== Homo sapiens B2R4D5 Actin-related protein 2/3 complex subunit 3 ==

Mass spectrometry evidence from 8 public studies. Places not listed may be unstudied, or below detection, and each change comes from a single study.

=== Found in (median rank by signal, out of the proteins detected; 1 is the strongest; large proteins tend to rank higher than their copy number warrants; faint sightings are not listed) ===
* T2 cells | #470 of 4700 (1 study)
* gingival fibroblasts (Homo sapiens with Human alphaherpesvirus 1) | #570 of 5200 (1 study)
* hTERT-BJ-5ta fibroblasts | #620 of 2300 (1 study)
* coronary artery smooth muscle cells | #840 of 3600 (2 studies, 820 to 850)
* craniopharyngioma | #1000 of 5300 (1 study)

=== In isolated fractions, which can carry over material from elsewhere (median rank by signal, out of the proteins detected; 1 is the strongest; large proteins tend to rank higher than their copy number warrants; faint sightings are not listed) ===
* RPE-1 cells, cell-derived extracellular matrix | #110 of 1200 (1 study)

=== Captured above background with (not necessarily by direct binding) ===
* chromatin immunoprecipitates from doxycycline-induced human H9-TCF7L1 embryonic stem cells | anti-FLAG (FLAG-TCF7L1) pull-down vs IgG control | quantified only in FLAG-TCF7L1 (n=3)